**Oryza sativa Os05g0162000, Peroxidase [A0A0P0WIA2]**

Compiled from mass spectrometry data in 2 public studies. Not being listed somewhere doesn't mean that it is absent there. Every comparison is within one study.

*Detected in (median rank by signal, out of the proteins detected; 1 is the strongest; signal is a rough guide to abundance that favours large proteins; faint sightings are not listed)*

seedling [rank 270 of 4200 (1 study)]
seed [rank 840 of 6000 (1 study)]

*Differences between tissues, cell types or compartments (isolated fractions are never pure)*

Oryza sativa | seed vs leaf | 6.7-fold lower (n=3)